## Proteome of laser-microdissected surface epithelium from normal-appearing ileum in resected Crohn's disease strictures (human) (1 to 263 of 1054)

Surface epithelial cells were cut by laser capture microdissection from formalin-fixed, paraffin-embedded ileal resections of people with stricturing Crohn's disease. This page covers the areas of the resection that looked normal, with no sign of fibrosis. These areas act as a within-patient reference for epithelium lying over fibrotic zones of the same stricture.

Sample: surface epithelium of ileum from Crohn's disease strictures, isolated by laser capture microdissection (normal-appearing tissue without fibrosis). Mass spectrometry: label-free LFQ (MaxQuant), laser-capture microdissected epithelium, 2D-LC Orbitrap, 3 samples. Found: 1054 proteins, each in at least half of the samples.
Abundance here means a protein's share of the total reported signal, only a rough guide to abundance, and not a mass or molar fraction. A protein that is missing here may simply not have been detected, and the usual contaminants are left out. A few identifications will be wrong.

rank,gene name,accession,protein,amount (%),found in
1,KRT8,P05787,"Keratin, type II cytoskeletal 8",6.4,3/3
2,ACTG1/ACTB,P63261,"Actin, cytoplasmic 2",6,3/3
3,KRT18,P05783,"Keratin, type I cytoskeletal 18",3.7,3/3
4,KRT19,P08727,"Keratin, type I cytoskeletal 19",2.7,3/3
5,FABP6,P51161,Gastrotropin,2.5,2/3
6,KRT20,P35900,"Keratin, type I cytoskeletal 20",2.4,3/3
7,H2BC13/H2BC14/H2BC15/…,Q99880,Histone H2B type 1-L,1.9,3/3
8,H4C1,P62805,Histone H4,1.6,3/3
9,FCGBP,Q9Y6R7,IgGFc-binding protein,1.5,3/3
10,H2AC14/H2AC12/H2AJ/…,Q99878,Histone H2A type 1-J,1.5,3/3
11,MYH9,P35579,Myosin-9,1.4,3/3
12,MYH14,Q7Z406,Myosin-14,1.3,3/3
13,ATP5F1B,P06576,"ATP synthase F(1) complex subunit beta, mitochondrial",1.1,3/3
14,ALDOB,P05062,Fructose-bisphosphate aldolase B,1.1,3/3
15,ATP5F1A,P25705,"ATP synthase F(1) complex subunit alpha, mitochondrial",0.98,3/3
16,MUC2,Q02817,Mucin-2,0.87,3/3
17,HNRNPH2,P55795,Heterogeneous nuclear ribonucleoprotein H2,0.86,3/3
18,ATP1A1,P05023,Sodium/potassium-transporting ATPase subunit alpha-1,0.82,3/3
19,CLCA1,A8K7I4,Calcium-activated chloride channel regulator 1,0.78,3/3
20,ANXA2/ANXA2P2,P07355,Annexin A2,0.74,3/3
21,ACTA1/ACTC1/ACTA2/…,P68133,"Actin, alpha skeletal muscle",0.71,3/3
22,GAPDH,P04406,Glyceraldehyde-3-phosphate dehydrogenase,0.7,3/3
23,TUBA1C,Q9BQE3,Tubulin alpha-1C chain,0.68,3/3
24,ACTN4,O43707,Alpha-actinin-4,0.63,3/3
25,VIL1,P09327,Villin-1,0.63,3/3
26,TUBB4B,P68371,Tubulin beta-4B chain,0.62,3/3
27,PLEC,Q15149,Plectin,0.61,3/3
28,PPIA,P62937,Peptidyl-prolyl cis-trans isomerase A,0.59,3/3
29,AGR2,O95994,Anterior gradient protein 2 homolog,0.53,3/3
30,PDIA3,P30101,Protein disulfide-isomerase A3,0.52,3/3
31,FABP1,P07148,"Fatty acid-binding protein, liver",0.5,3/3
32,FLNB,O75369,Filamin-B,0.47,3/3
33,PCK2,Q16822,"Phosphoenolpyruvate carboxykinase [GTP], mitochondrial",0.46,3/3
34,P4HB,P07237,Protein disulfide-isomerase,0.46,3/3
35,YWHAZ,P63104,14-3-3 protein zeta/delta,0.45,3/3
36,ACSL5,Q9ULC5,Long-chain-fatty-acid--CoA ligase 5,0.45,3/3
37,HSP90B1,P14625,Endoplasmin,0.44,3/3
38,ANXA4,P09525,Annexin A4,0.43,3/3
39,LMNA,P02545,Prelamin-A/C,0.42,3/3
40,LGALS4,P56470,Galectin-4,0.41,3/3
41,EIF4A3,P38919,Eukaryotic initiation factor 4A-III,0.41,3/3
42,RPS27A/UBA52/UBB/…,P62979,Ubiquitin-ribosomal protein eS31 fusion protein,0.4,3/3
43,AHNAK,Q09666,Neuroblast differentiation-associated protein AHNAK,0.4,3/3
44,ENO1,P06733,Alpha-enolase,0.39,3/3
45,HSPA5,P11021,Endoplasmic reticulum chaperone BiP,0.37,3/3
46,EEF1A1P5/EEF1A1/EEF1A2,Q5VTE0,Putative elongation factor 1-alpha-like 3,0.35,3/3
47,PKM,P14618,Pyruvate kinase PKM,0.35,3/3
48,PRDX1,Q06830,Peroxiredoxin-1,0.34,3/3
49,MVP,Q14764,Major vault protein,0.33,3/3
50,COL6A3,P12111,Collagen alpha-3(VI) chain,0.33,3/3
51,CNDP2,Q96KP4,Cytosolic non-specific dipeptidase,0.32,3/3
52,SI,P14410,"Sucrase-isomaltase, intestinal",0.32,2/3
53,HADHA,P40939,"Trifunctional enzyme subunit alpha, mitochondrial",0.32,3/3
54,PLS1,Q14651,Plastin-1,0.31,3/3
55,ANPEP,P15144,Aminopeptidase N,0.3,3/3
56,CPS1,P31327,"Carbamoyl-phosphate synthase [ammonia], mitochondrial",0.28,2/3
57,ACO2,Q99798,"Aconitate hydratase, mitochondrial",0.28,3/3
58,CES2,O00748,Cocaine esterase,0.27,3/3
59,FBP1,P09467,"Fructose-1,6-bisphosphatase 1",0.26,2/3
60,HSPA8,P11142,Heat shock cognate 71 kDa protein,0.25,3/3
61,SPTBN1,Q01082,"Spectrin beta chain, non-erythrocytic 1",0.25,3/3
62,ALDH2,P05091,"Aldehyde dehydrogenase, mitochondrial",0.25,3/3
63,SPTAN1,Q13813,"Spectrin alpha chain, non-erythrocytic 1",0.25,3/3
64,MTTP,P55157,Microsomal triglyceride transfer protein large subunit,0.24,2/3
65,CLTC,Q00610,Clathrin heavy chain 1,0.24,3/3
66,HSP90AA1,P07900,Heat shock protein HSP 90-alpha,0.24,3/3
67,VIM,P08670,Vimentin,0.23,3/3
68,TPM4,P67936,Tropomyosin alpha-4 chain,0.23,3/3
69,LGALS3,P17931,Galectin-3,0.23,3/3
70,LDHA,P00338,L-lactate dehydrogenase A chain,0.23,3/3
71,S100A6,P06703,Protein S100-A6,0.23,3/3
72,H1-2/H1-4/H1-3/…,P16403,Histone H1.2,0.23,3/3
73,PFN1,P07737,Profilin-1,0.23,3/3
74,OAT,P04181,"Ornithine aminotransferase, mitochondrial",0.22,2/3
75,HSPD1,P10809,"60 kDa heat shock protein, mitochondrial",0.22,3/3
76,TKFC,Q3LXA3,Triokinase/FMN cyclase,0.22,2/3
77,PGK1,P00558,Phosphoglycerate kinase 1,0.22,3/3
78,ACAA2,P42765,"3-ketoacyl-CoA thiolase, mitochondrial",0.21,3/3
79,CBR1,P16152,Carbonyl reductase [NADPH] 1,0.21,3/3
80,MAOA,P21397,Amine oxidase [flavin-containing] A,0.2,3/3
81,DSP,P15924,Desmoplakin,0.2,3/3
82,EZR,P15311,Ezrin,0.2,3/3
83,TUFM,P49411,"Elongation factor Tu, mitochondrial",0.2,3/3
84,TST,Q16762,Thiosulfate sulfurtransferase,0.2,3/3
85,ALDOA,P04075,Fructose-bisphosphate aldolase A,0.19,3/3
86,TPI1,P60174,Triosephosphate isomerase,0.19,3/3
87,MYL12A/MYL12B,P19105,Myosin regulatory light chain 12A,0.19,3/3
88,CFL1,P23528,Cofilin-1,0.18,3/3
89,HSPA1B/HSPA1A,P0DMV9,Heat shock 70 kDa protein 1B,0.18,3/3
90,CALM3/CALM2/CALM1,P0DP25,Calmodulin-3,0.18,3/3
91,NDRG1,Q92597,Protein NDRG1,0.17,3/3
92,HNRNPA2B1,P22626,Heterogeneous nuclear ribonucleoproteins A2/B1,0.17,3/3
93,NHERF1,O14745,Na(+)/H(+) exchange regulatory cofactor NHE-RF1,0.17,3/3
94,IDH2,P48735,"Isocitrate dehydrogenase [NADP], mitochondrial",0.17,3/3
95,HNRNPK,P61978,Heterogeneous nuclear ribonucleoprotein K,0.17,3/3
96,TXN,P10599,Thioredoxin,0.16,3/3
97,MDH2,P40926,"Malate dehydrogenase, mitochondrial",0.16,3/3
98,SELENBP1,Q13228,Methanethiol oxidase,0.15,3/3
99,CYB5A,P00167,Cytochrome b5,0.15,3/3
100,UQCRC1,P31930,"Cytochrome b-c1 complex subunit 1, mitochondrial",0.15,3/3
101,IGHG1,P0DOX5,Immunoglobulin gamma-1 heavy chain,0.15,3/3
102,CKMT1A,P12532,"Creatine kinase U-type, mitochondrial",0.15,3/3
103,GLUD1/GLUD2,P00367,"Glutamate dehydrogenase 1, mitochondrial",0.15,3/3
104,SUCLG2,Q96I99,"Succinate--CoA ligase [GDP-forming] subunit beta, mitochondrial",0.15,3/3
105,EPPK1,P58107,Epiplakin,0.14,3/3
106,MYL6,P60660,Myosin light polypeptide 6,0.14,3/3
107,ARF1/ARF3,P84077,ADP-ribosylation factor 1,0.14,3/3
108,RBP2,P50120,Retinol-binding protein 2,0.14,2/3
109,DPEP1,P16444,Dipeptidase 1,0.14,2/3
110,PDIA6,Q15084,Protein disulfide-isomerase A6,0.14,3/3
111,CDH17,Q12864,Cadherin-17,0.14,3/3
112,IQGAP1,P46940,Ras GTPase-activating-like protein IQGAP1,0.14,3/3
113,EEF2,P13639,Elongation factor 2,0.14,3/3
114,PEBP1,P30086,Phosphatidylethanolamine-binding protein 1,0.14,3/3
115,CA1,P00915,Carbonic anhydrase 1,0.14,3/3
116,HADHB,P55084,"Trifunctional enzyme subunit beta, mitochondrial",0.14,3/3
117,FABP2,P12104,"Fatty acid-binding protein, intestinal",0.13,2/3
118,AKR1B10,O60218,Aldo-keto reductase family 1 member B10,0.13,3/3
119,LASP1,Q14847,LIM and SH3 domain protein 1,0.13,3/3
120,RRBP1,Q9P2E9,Ribosome-binding protein 1,0.13,3/3
121,H3C15/H3-4/H3-3A/…,Q71DI3,Histone H3.2,0.13,3/3
122,MT-CO2,P00403,Cytochrome c oxidase subunit 2,0.12,3/3
123,AKR1C3/AKR1C1,P42330,Aldo-keto reductase family 1 member C3,0.12,3/3
124,ATP1B1,P05026,Sodium/potassium-transporting ATPase subunit beta-1,0.12,3/3
125,ALDH1A1,P00352,Aldehyde dehydrogenase 1A1,0.12,3/3
126,MYO1A,Q9UBC5,Unconventional myosin-Ia,0.12,3/3
127,GDI2,P50395,Rab GDP dissociation inhibitor beta,0.12,3/3
128,GSTA1/GSTA2/GSTA3,P08263,Glutathione S-transferase A1,0.12,2/3
129,ANXA5,P08758,Annexin A5,0.12,3/3
130,GPI,P06744,Glucose-6-phosphate isomerase,0.11,3/3
131,RPS3,P23396,Small ribosomal subunit protein uS3,0.11,3/3
132,PDLIM1,O00151,PDZ and LIM domain protein 1,0.11,3/3
133,HSPA9,P38646,"Stress-70 protein, mitochondrial",0.11,3/3
134,PRKCSH,P14314,Glucosidase 2 subunit beta,0.11,3/3
135,GFPT1,Q06210,Glutamine--fructose-6-phosphate aminotransferase [isomerizing] 1,0.11,3/3
136,MGAM,O43451,Maltase-glucoamylase,0.11,2/3
137,COX4I1,P13073,"Cytochrome c oxidase subunit 4 isoform 1, mitochondrial",0.11,3/3
138,AKR1A1,P14550,Aldo-keto reductase family 1 member A1,0.11,3/3
139,PSME1,Q06323,Proteasome activator complex subunit 1,0.11,3/3
140,JUP,P14923,Junction plakoglobin,0.11,3/3
141,TPM3,P06753,Tropomyosin alpha-3 chain,0.11,3/3
142,VCP,P55072,Transitional endoplasmic reticulum ATPase,0.1,3/3
143,PRDX5,P30044,"Peroxiredoxin-5, mitochondrial",0.1,3/3
144,LMNB1,P20700,Lamin-B1,0.1,3/3
145,UGT2B17/UGT2B15,O75795,UDP-glucuronosyltransferase 2B17,0.1,3/3
146,CTNND1,O60716,Catenin delta-1,0.1,3/3
147,GSTK1,Q9Y2Q3,Glutathione S-transferase kappa 1,0.1,3/3
148,P0DOX7,P0DOX7,Immunoglobulin kappa light chain,0.1,3/3
149,ETHE1,O95571,"Persulfide dioxygenase ETHE1, mitochondrial",0.1,3/3
150,CKB,P12277,Creatine kinase B-type,0.098,2/3
151,PAPSS2,O95340,Bifunctional 3'-phosphoadenosine 5'-phosphosulfate synthase 2,0.097,3/3
152,IGHA1,P01876,Immunoglobulin heavy constant alpha 1,0.096,2/3
153,UQCRC2,P22695,"Cytochrome b-c1 complex subunit 2, mitochondrial",0.094,3/3
154,SLC25A5,P05141,ADP/ATP translocase 2,0.094,3/3
155,APOA4,P06727,Apolipoprotein A-IV,0.093,2/3
156,HNRNPA1/HNRNPA1L2,P09651,Heterogeneous nuclear ribonucleoprotein A1,0.093,3/3
157,CTNNA1,P35221,Catenin alpha-1,0.092,3/3
158,ENPEP,Q07075,Glutamyl aminopeptidase,0.091,2/3
159,IDH1,O75874,Isocitrate dehydrogenase [NADP] cytoplasmic,0.091,3/3
160,TUBB/TUBB2B/TUBB2A,P07437,Tubulin beta chain,0.089,3/3
161,CTSD,P07339,Cathepsin D,0.086,3/3
162,TKT,P29401,Transketolase,0.084,3/3
163,YWHAE,P62258,14-3-3 protein epsilon,0.083,3/3
164,ARHGDIA,P52565,Rho GDP-dissociation inhibitor 1,0.083,3/3
165,SERPINA1,P01009,Alpha-1-antitrypsin,0.083,3/3
166,RPS28,P62857,Small ribosomal subunit protein eS28,0.082,3/3
167,MISP,Q8IVT2,Mitotic interactor and substrate of PLK1,0.082,3/3
168,COL1A2,P08123,Collagen alpha-2(I) chain,0.081,3/3
169,CAP1,Q01518,Adenylyl cyclase-associated protein 1,0.081,3/3
170,AKR7A3,O95154,Aldo-keto reductase family 7 member A3,0.08,3/3
171,YWHAB,P31946,14-3-3 protein beta/alpha,0.08,3/3
172,XRCC6,P12956,X-ray repair cross-complementing protein 6,0.08,3/3
173,PDIA4,P13667,Protein disulfide-isomerase A4,0.08,3/3
174,DECR1,Q16698,"2,4-dienoyl-CoA reductase [(3E)-enoyl-CoA-producing], mitochondrial",0.08,3/3
175,TUBA4A,P68366,Tubulin alpha-4A chain,0.079,3/3
176,CANX,P27824,Calnexin,0.079,3/3
177,VCL,P18206,Vinculin,0.079,3/3
178,HNRNPU,Q00839,Heterogeneous nuclear ribonucleoprotein U,0.078,3/3
179,GANAB,Q14697,Neutral alpha-glucosidase AB,0.078,3/3
180,CAT,P04040,Catalase,0.077,3/3
181,SQOR,Q9Y6N5,"Sulfide:quinone oxidoreductase, mitochondrial",0.077,3/3
182,ECHS1,P30084,"Enoyl-CoA hydratase, mitochondrial",0.077,3/3
183,ATP5PO,P48047,"ATP synthase peripheral stalk subunit OSCP, mitochondrial",0.076,3/3
184,GSTP1,P09211,Glutathione S-transferase P,0.076,3/3
185,CGN,Q9P2M7,Cingulin,0.076,3/3
186,COL6A1,P12109,Collagen alpha-1(VI) chain,0.074,3/3
187,AK2,P54819,"Adenylate kinase 2, mitochondrial",0.074,3/3
188,HADH,Q16836,"Hydroxyacyl-coenzyme A dehydrogenase, mitochondrial",0.073,3/3
189,TAGLN2,P37802,Transgelin-2,0.073,3/3
190,SRI,P30626,Sorcin,0.073,3/3
191,PHB1,P35232,Prohibitin 1,0.073,3/3
192,SULT1B1,O43704,Sulfotransferase 1B1,0.073,3/3
193,UGDH,O60701,UDP-glucose 6-dehydrogenase,0.073,3/3
194,HNRNPM,P52272,Heterogeneous nuclear ribonucleoprotein M,0.072,3/3
195,TFF3,Q07654,Trefoil factor 3,0.072,3/3
196,RAB1B/RAB1C,Q9H0U4,Ras-related protein Rab-1B,0.071,3/3
197,HSP90AB1,P08238,Heat shock protein HSP 90-beta,0.071,3/3
198,NCL,P19338,Nucleolin,0.071,3/3
199,CALR,P27797,Calreticulin,0.07,3/3
200,EIF4A1,P60842,Eukaryotic initiation factor 4A-I,0.07,3/3
201,ACOX1,Q15067,Peroxisomal acyl-coenzyme A oxidase 1,0.07,3/3
202,DYNC1H1,Q14204,Cytoplasmic dynein 1 heavy chain 1,0.069,3/3
203,ZG16,O60844,Zymogen granule membrane protein 16,0.068,3/3
204,RPN1,P04843,Dolichyl-diphosphooligosaccharide--protein glycosyltransferase subunit 1,0.068,3/3
205,LIMA1,Q9UHB6,LIM domain and actin-binding protein 1,0.066,3/3
206,PRDX3,P30048,"Thioredoxin-dependent peroxide reductase, mitochondrial",0.065,3/3
207,HLA-A,P04439,"HLA class I histocompatibility antigen, A alpha chain",0.065,3/3
208,RPS20,P60866,Small ribosomal subunit protein uS10,0.065,3/3
209,UBA1,P22314,Ubiquitin-like modifier-activating enzyme 1,0.065,3/3
210,ANXA11,P50995,Annexin A11,0.064,3/3
211,ATP2A2,P16615,Sarcoplasmic/endoplasmic reticulum calcium ATPase 2,0.064,3/3
212,RPS9,P46781,Small ribosomal subunit protein uS4,0.063,3/3
213,POTEKP,Q9BYX7,Putative beta-actin-like protein 3,0.062,3/3
214,MPST,P25325,3-mercaptopyruvate sulfurtransferase,0.062,3/3
215,WDR1,O75083,WD repeat-containing protein 1,0.061,3/3
216,PIGR,P01833,Polymeric immunoglobulin receptor,0.061,3/3
217,PRDX6,P30041,Peroxiredoxin-6,0.061,3/3
218,HSD17B11,Q8NBQ5,Estradiol 17-beta-dehydrogenase 11,0.06,3/3
219,NMES1,Q9C002,Normal mucosa of esophagus-specific gene 1 protein,0.06,3/3
220,GPD1,P21695,"Glycerol-3-phosphate dehydrogenase [NAD(+)], cytoplasmic",0.06,2/3
221,ME2,P23368,"NAD-dependent malic enzyme, mitochondrial",0.059,3/3
222,COL6A2,P12110,Collagen alpha-2(VI) chain,0.058,3/3
223,HNRNPC,P07910,Heterogeneous nuclear ribonucleoproteins C1/C2,0.058,3/3
224,GSN,P06396,Gelsolin,0.058,3/3
225,PDCD6IP,Q8WUM4,Programmed cell death 6-interacting protein,0.058,3/3
226,PGAM1,P18669,Phosphoglycerate mutase 1,0.057,3/3
227,OTC,P00480,"Ornithine transcarbamylase, mitochondrial",0.057,2/3
228,RPLP2,P05387,Large ribosomal subunit protein P2,0.056,3/3
229,ACADVL,P49748,"Very long-chain specific acyl-CoA dehydrogenase, mitochondrial",0.056,3/3
230,ETFB,P38117,Electron transfer flavoprotein subunit beta,0.056,3/3
231,CKAP4,Q07065,Cytoskeleton-associated protein 4,0.056,3/3
232,SERPINB6,P35237,Serpin B6,0.056,3/3
233,MDH1,P40925,"Malate dehydrogenase, cytoplasmic",0.055,3/3
234,PHB2,Q99623,Prohibitin-2,0.055,3/3
235,GSDMB,Q8TAX9,Gasdermin-B,0.054,3/3
236,ACTR3,P61158,Actin-related protein 3,0.054,3/3
237,DDX17,Q92841,Probable ATP-dependent RNA helicase DDX17,0.053,3/3
238,PCBP1,Q15365,Poly(rC)-binding protein 1,0.053,3/3
239,SULT1A4/SULT1A3,P0DMN0,Sulfotransferase 1A4,0.053,2/3
240,S100A9,P06702,Protein S100-A9,0.053,3/3
241,RPS7,P62081,Small ribosomal subunit protein eS7,0.053,3/3
242,SERPINB1,P30740,Leukocyte elastase inhibitor,0.053,3/3
243,PPIB,P23284,Peptidyl-prolyl cis-trans isomerase B,0.053,3/3
244,HDGF,P51858,Hepatoma-derived growth factor,0.052,3/3
245,SCIN,Q9Y6U3,Scinderin,0.052,3/3
246,ACTR2,P61160,Actin-related protein 2,0.052,3/3
247,CPT1A,P50416,"Carnitine O-palmitoyltransferase 1, liver isoform",0.052,3/3
248,HNRNPA3,P51991,Heterogeneous nuclear ribonucleoprotein A3,0.051,3/3
249,HSPE1,P61604,"10 kDa heat shock protein, mitochondrial",0.051,3/3
250,FGB,P02675,Fibrinogen beta chain,0.051,3/3
251,SET/SETSIP,Q01105,Protein SET,0.051,3/3
252,RPN2,P04844,Dolichyl-diphosphooligosaccharide--protein glycosyltransferase subunit 2,0.051,3/3
253,SDHA,P31040,"Succinate dehydrogenase [ubiquinone] flavoprotein subunit, mitochondrial",0.05,3/3
254,IDH3A,P50213,"Isocitrate dehydrogenase [NAD] subunit alpha, mitochondrial",0.05,3/3
255,EEF1D,P29692,Elongation factor 1-delta,0.05,3/3
256,HP/HPR,P00738,Haptoglobin,0.05,2/3
257,TF,P02787,Serotransferrin,0.05,3/3
258,RPL7,P18124,Large ribosomal subunit protein uL30,0.05,3/3
259,CAPZB,P47756,F-actin-capping protein subunit beta,0.05,3/3
260,PSME2,Q9UL46,Proteasome activator complex subunit 2,0.049,3/3
261,FGA,P02671,Fibrinogen alpha chain,0.049,3/3
262,NUCB1,Q02818,Nucleobindin-1,0.049,3/3
263,CCT3,P49368,T-complex protein 1 subunit gamma,0.049,3/3

The most abundant proteins include markers typical of small-intestinal epithelium: the simple-epithelial keratins KRT8, KRT18, KRT19 and KRT20 and the ileal bile-acid carrier FABP6, with the brush-border protein villin also present. Goblet-cell secretory products (MUC2, CLCA1, FCGBP and AGR2) and endoplasmic reticulum chaperones such as BiP (HSPA5), endoplasmin and protein disulfide-isomerases are also prominent. Alpha-actin peptides may reflect smooth muscle picked up during microdissection. Values are each protein's share of the total measured protein intensity, not absolute amounts.